# Gallus gallus PSMD14, 26S proteasome regulatory subunit RPN11

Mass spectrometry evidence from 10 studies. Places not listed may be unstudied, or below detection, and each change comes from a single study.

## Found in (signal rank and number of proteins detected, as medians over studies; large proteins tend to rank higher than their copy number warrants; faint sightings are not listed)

chondrogenic micromass culture	no. 370 of 5900 (1 study)
midbrain	no. 560 of 5800 (1 study)
DT40 cells	no. 550 of 5100 (2 studies, 470 to 620)
bursa of Fabricius (Gallus gallus with Reticuloendotheliosis virus)	no. 600 of 5600 (1 study)
brain	no. 650 of 6300 (1 study)
liver	no. 1100 of 5300 (1 study)
breast muscle	no. 620 of 1300 (1 study)
embryonic fibroblasts	no. 870 of 2300 (1 study)
skeletal muscle	no. 730 of 1000 (1 study)

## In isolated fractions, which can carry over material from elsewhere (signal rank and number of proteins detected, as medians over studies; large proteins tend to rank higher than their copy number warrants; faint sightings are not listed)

DT40 cells, chromatin	no. 1400 of 5700 (1 study)

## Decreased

chondrogenic micromass cultures from chicken embryonic limb bud chondroprogenitor cells | day 6 vs day 1 of chondrogenic culture | 1.5× (n=3)